Heart proteome of mice lacking CrAT and Sirt3 in cardiomyocytes compared with floxed controls

Adult mice had carnitine acetyltransferase (CrAT) and sirtuin 3 (Sirt3) deleted together in cardiomyocytes, and their whole hearts were compared with hearts of mice carrying both floxed alleles without deletion. CrAT buffers the mitochondrial acetyl-CoA pool by converting acetyl-CoA to acetylcarnitine. Sirt3 removes acetyl groups from mitochondrial lysines, so losing both enzymes raises mitochondrial protein acetylation. In the study, this marked hyperacetylation did not impair mitochondrial respiration or make hearts more vulnerable to pressure overload, challenging the view that hyperacetylation itself damages mitochondrial function. This is the unenriched input digest, so it reports protein levels and not acetylation sites.

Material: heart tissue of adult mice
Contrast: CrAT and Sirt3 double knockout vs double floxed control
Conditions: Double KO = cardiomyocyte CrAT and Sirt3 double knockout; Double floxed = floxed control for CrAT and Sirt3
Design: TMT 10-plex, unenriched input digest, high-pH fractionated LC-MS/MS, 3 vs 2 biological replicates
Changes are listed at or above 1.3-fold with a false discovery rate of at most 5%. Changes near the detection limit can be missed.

Of 3441 proteins compared, none was higher and 3 lower in “Double KO” than in “Double floxed”.

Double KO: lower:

| gene | factor | consistent replicates |
| --- | --- | --- |
| Crat | 6.6x | 3/3 |
| Sirt3 | 4.3x | 3/3 |
| Coq10a | 3.5x | 3/3 |

The two deleted enzymes, CrAT and Sirt3, are the strongest decreases, and median protein levels in every cellular compartment are essentially unchanged in the double knockout heart. Some of each target remains detectable, probably because the deletion is restricted to cardiomyocytes and other cardiac cell types still express both genes. The reason for the lower Coq10a level is not clear from this design.